# Plasmodium falciparum GGI.R1 – Glucose-6-phosphate isomerase

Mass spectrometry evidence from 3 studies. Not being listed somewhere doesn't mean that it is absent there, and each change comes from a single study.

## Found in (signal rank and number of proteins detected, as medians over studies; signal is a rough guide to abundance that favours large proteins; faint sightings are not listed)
- ookinetes  rank 110 of 1400 (1 study)
- cultured cells  rank 180 of 440 (1 study)

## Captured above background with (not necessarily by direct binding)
- PfAP2-P-3HA pull-down vs control pull-down — anti-HA immunoprecipitates from Plasmodium falciparum DiCre clone II3 parasites in human erythrocytes at 16 h post-invasion — quantified only in PfAP2-P-3HA IP (n=3)